# Alternative protein KDELC1 (KDELC1), Homo sapiens [L8EAD3]

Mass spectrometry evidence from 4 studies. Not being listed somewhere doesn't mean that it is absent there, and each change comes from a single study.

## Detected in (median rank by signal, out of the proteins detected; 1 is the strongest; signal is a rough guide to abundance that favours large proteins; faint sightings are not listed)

* brain microvascular endothelial cells	#2400 of 4900 (1 study)
* K562 cells	#4900 of 8100 (1 study)

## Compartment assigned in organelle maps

* nucleus	NCI-H1568 cells, NCI-H1975 cells, NCI-H2009 cells, NCI-H727 cells

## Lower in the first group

* day 59 duct-like organoids vs day 13 pancreatic progenitors, in pancreatic cells differentiated in vitro from human embryonic stem cell line HUES8: 1.6× (n=3)